# NOP14 NOP14 nucleolar protein, Gallus gallus

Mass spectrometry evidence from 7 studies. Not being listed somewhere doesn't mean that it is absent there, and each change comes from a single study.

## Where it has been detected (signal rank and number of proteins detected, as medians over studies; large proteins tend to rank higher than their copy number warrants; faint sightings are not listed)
DT40 cells | #1100 of 5100 (2 studies, 960 to 1200)
chondrogenic micromass culture | #1300 of 5900 (1 study)
bursa of Fabricius (Gallus gallus with Reticuloendotheliosis virus) | #1500 of 5600 (1 study)
midbrain | #1900 of 5800 (1 study)

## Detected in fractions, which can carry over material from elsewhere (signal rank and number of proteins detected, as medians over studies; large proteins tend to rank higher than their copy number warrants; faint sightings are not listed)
cultured cells, chromosome scaffold | #27 of 300 (1 study)
DT40 cells, chromatin | #440 of 4200 (1 study)

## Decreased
chondrogenic micromass cultures from chicken embryonic limb bud chondroprogenitor cells | day 15 vs day 1 of chondrogenic culture | 1.9-fold (n=3)
chondrogenic micromass cultures from chicken embryonic limb bud chondroprogenitor cells | day 6 vs day 1 of chondrogenic culture | 3.2-fold (n=3)

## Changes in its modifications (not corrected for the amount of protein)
S97 phosphorylation (E1C936): chicken embryos (blastoderm) | 4 h incubation at 37.8 °C vs diapause | 1.7-fold higher (n=3)
T772 phosphorylation (E1C936): chicken embryos (blastoderm) | 4 h incubation at 37.8 °C vs diapause | 1.5-fold higher (n=3)